**Myelin protein P0 isoform X1 (mpz) in Danio rerio [A0A2R8QN30]**

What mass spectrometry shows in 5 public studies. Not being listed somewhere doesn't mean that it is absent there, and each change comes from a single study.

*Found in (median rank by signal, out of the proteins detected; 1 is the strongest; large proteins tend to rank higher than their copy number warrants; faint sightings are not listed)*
- medulla oblongata; #8 of 580 (1 study)
- tectum and habenula; #11 of 720 (1 study)
- telencephalon; #36 of 700 (1 study)
- eye; #170 of 560 (1 study)
- atrium; #1500 of 5300 (1 study)

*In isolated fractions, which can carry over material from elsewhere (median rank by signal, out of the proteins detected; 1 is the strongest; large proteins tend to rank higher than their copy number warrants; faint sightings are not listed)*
- brain, myelin; #3 of 480 (1 study)
- skeletal muscle, mitochondria; #81 of 1100 (1 study)